== Thioredoxin (ZEAMMB73_Zm00001d019034) in Zea mays ==

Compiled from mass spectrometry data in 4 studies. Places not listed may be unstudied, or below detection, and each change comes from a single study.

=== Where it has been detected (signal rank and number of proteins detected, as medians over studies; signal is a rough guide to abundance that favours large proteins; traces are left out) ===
- leaf: #910 of 1700 (1 study)

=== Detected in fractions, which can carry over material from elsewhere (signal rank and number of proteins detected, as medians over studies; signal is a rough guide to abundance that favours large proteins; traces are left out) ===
- leaf, depleted of abundant proteins: #220 of 2100 (1 study)
- root apoplast, apoplastic fluid: #180 of 1200 (1 study)

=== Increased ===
- RuBisCO-depleted leaf extracts of maize inbred B73; drought (10 days) vs well-watered, in inbred B73: 2.1× (n=3)

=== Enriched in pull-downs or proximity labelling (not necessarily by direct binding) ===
- streptavidin pull-downs from shoot apices of maize plants treated with biotin; BAM1D-TurboID pull-down vs LTI6A-TurboID control pull-down: 2.1× (n=3)